**Pseudomonas aeruginosa PA5252 Probable ATP-binding component of ABC transporter**

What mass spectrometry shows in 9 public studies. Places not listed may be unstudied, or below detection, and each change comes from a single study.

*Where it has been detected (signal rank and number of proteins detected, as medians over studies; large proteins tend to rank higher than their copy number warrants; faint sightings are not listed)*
cultured cells (Pseudomonas aeruginosa with Pseudomonas phage phiKZ)	#760 of 3000 (2 studies, 550 to 970)
cultured cells (Pseudomonas aeruginosa with Pseudomonas phage WCHPA-P1)	#920 of 3400 (1 study)
cultured cells	#1000 of 3300 (7 studies, 470 to 1900)
intracellular in epithelial cells (Pseudomonas aeruginosa with Homo sapiens)	#2200 of 4200 (1 study)